At5g67290 Uncharacterized protein At5g67290 in Arabidopsis thaliana [AT5G67290]

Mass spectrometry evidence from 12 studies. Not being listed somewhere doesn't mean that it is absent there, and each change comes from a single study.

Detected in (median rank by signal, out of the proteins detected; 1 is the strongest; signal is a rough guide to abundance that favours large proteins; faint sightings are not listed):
* root: no. 1500 of 7100 (2 studies, 850 to 2100)
* seed: no. 3200 of 7800 (1 study)
* leaf: no. 2300 of 3700 (1 study)
* seedling: no. 3200 of 6200 (4 studies, 2400 to 4100)
* cell suspension culture: no. 3300 of 4800 (1 study)
* whole plant: no. 4600 of 7700 (2 studies, 3300 to 5900)

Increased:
* imbibed (48 h) vs after-ripened seeds, monosomal fraction — seeds of Arabidopsis thaliana accession Cvi-0 — 1.7-fold (n=3)
* Cvi-0 vs Col-0, imbibed seeds, monosomal fraction — seeds of Arabidopsis thaliana accession Cvi-0 vs seeds of Arabidopsis thaliana accession Col-0 — 2.2-fold (n=3)
* carbon starvation vs control with carbon — Arabidopsis thaliana Col-0 plants — 1.7-fold (n=4)
* carbon starvation vs control with carbon, in atg5 knockout — Arabidopsis thaliana plants — 1.8-fold (n=4)
* carbon starvation vs control with carbon, in atg8 nine-gene mutant — Arabidopsis thaliana plants — 1.5-fold (n=4)